## ABCG2 (Broad substrate specificity ATP-binding cassette transporter ABCG2) in Sus scrofa

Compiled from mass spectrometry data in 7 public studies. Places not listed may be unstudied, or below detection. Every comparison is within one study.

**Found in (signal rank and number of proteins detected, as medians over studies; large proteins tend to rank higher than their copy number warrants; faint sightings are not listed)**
jejunum | #480 of 3500 (1 study)
ileum | #790 of 3300 (1 study)
duodenum | #1000 of 3500 (1 study)
distal colon | #990 of 3200 (1 study)
endometrium | #1700 of 5100 (1 study)
lung | #2000 of 6100 (1 study)
anterior pituitary cells | #2600 of 6400 (1 study)
kidney | #2300 of 3300 (1 study)
pancreas | #3500 of 6900 (1 study)

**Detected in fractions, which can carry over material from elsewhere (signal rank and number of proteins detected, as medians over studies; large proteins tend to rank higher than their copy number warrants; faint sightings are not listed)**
milk, extracellular vesicles | #81 of 280 (1 study)

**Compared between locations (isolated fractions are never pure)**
gastrointestinal mucus of adult pig | jejunum vs proximal colon | 1.7-fold higher (n=3)